Rattus norvegicus Armcx3, Armadillo repeat-containing X-linked protein 3 [Q5XID7]

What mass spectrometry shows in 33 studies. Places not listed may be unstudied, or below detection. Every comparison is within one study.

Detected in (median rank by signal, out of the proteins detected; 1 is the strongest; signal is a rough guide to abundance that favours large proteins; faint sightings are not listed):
INS-1E cells; no. 1400 of 10000 (1 study)
Sertoli cells; no. 920 of 4400 (1 study)
cultured neuronal cells; no. 1400 of 6300 (1 study)
spinal cord; no. 1600 of 6200 (3 studies, 1600 to 1800)
lateral septum; no. 1500 of 3800 (1 study)
INS-1 832/13 cells; no. 1500 of 3200 (1 study)
INS-1 cells; no. 1900 of 5000 (1 study)
frontal cortex; no. 2300 of 6700 (1 study)
cardiac fibroblasts; no. 1600 of 2800 (1 study)
PC12 cells; no. 2000 of 3600 (1 study)
prostate; no. 2200 of 3900 (1 study)
neurointermediate lobe of pituitary; no. 3000 of 7400 (2 studies, 2900 to 3200)
spermatids; no. 2400 of 4200 (1 study)
brain; no. 2000 of 2800 (5 studies, 1100 to 3000)
hippocampus; no. 3700 of 8500 (2 studies, 3600 to 3800)
cortical neurons; no. 2800 of 4700 (1 study)
spermatocytes; no. 2700 of 4300 (1 study)
left atrium; no. 3100 of 5600 (1 study)
right atrium; no. 3200 of 5700 (1 study)
cerebellum molecular layer; no. 3000 of 5100 (1 study)
primitive heart tube; no. 3600 of 7100 (1 study)
cerebellar white matter; no. 3000 of 4900 (1 study)
heart; no. 3500 of 6500 (2 studies, 3000 to 4000)
trigeminal ganglion; no. 3100 of 4800 (1 study)
cardiomyocytes; no. 3600 of 5500 (1 study)
heart primordium; no. 4300 of 7200 (1 study)

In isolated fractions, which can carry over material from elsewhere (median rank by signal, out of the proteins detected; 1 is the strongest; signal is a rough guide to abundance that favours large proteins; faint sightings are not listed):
INS-1E cells, membranes; no. 720 of 9300 (1 study)
INS-1E cells, nucleus; no. 990 of 9300 (1 study)
frontal cortex, synaptosomes; no. 2000 of 6700 (1 study)

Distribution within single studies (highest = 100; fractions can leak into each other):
right atrium 100, left atrium 94, right ventricle 46, left ventricle 30
angiotumoroids 100, tumor cell spheroids 53, microvascular fragment spheroids 45
fractions of INS-1E cells: nucleus 100, membranes 89, whole 43, cytoplasm 15

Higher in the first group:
angiotumoroid (tumor cells plus microvascular fragments) vs tumor cell spheroid — angiotumoroids of primary rat breast tumor cells co-cultured with adipose-derived microvascular fragments in low-attachment culture vs spheroids of primary rat breast tumor cells grown in low-attachment culture — 1.9-fold (n=4)
angiotumoroid (tumor cells plus microvascular fragments) vs microvascular fragment spheroid — angiotumoroids of primary rat breast tumor cells co-cultured with adipose-derived microvascular fragments in low-attachment culture vs spheroids of rat adipose-derived microvascular fragments grown in low-attachment culture — 2.2-fold (n=4)

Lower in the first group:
thapsigargin 200 nM (16 h) vs untreated — rat INS-1E insulinoma cells — 1.7-fold (n=2)
thapsigargin 200 nM (24 h) vs untreated — rat INS-1E insulinoma cells — 1.8-fold (n=2)
1 day of differentiation vs undifferentiated myoblasts — membrane-enriched fraction of rat L6 myoblast cell line differentiated into myotubes — 1.4-fold (n=3)
3 days of differentiation vs undifferentiated myoblasts — membrane-enriched fraction of rat L6 myoblast cell line differentiated into myotubes — 1.6-fold (n=3)
7-day myotubes vs undifferentiated myoblasts — membrane-enriched fraction of rat L6 myoblast cell line differentiated into myotubes — 1.8-fold (n=3)

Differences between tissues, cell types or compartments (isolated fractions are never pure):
cytoplasm vs total lysate — Rattus norvegicus INS-1E cells — 3.5-fold lower (n=3)
membrane fraction vs total lysate — Rattus norvegicus INS-1E cells — 1.7-fold higher (n=3)
nucleus vs total lysate — Rattus norvegicus INS-1E cells — 2-fold higher (n=3)
left atrium vs left ventricle — heart tissue of rats — 2.8-fold higher (n=3)
right atrium vs right ventricle — heart tissue of rats — 2.2-fold higher (n=3)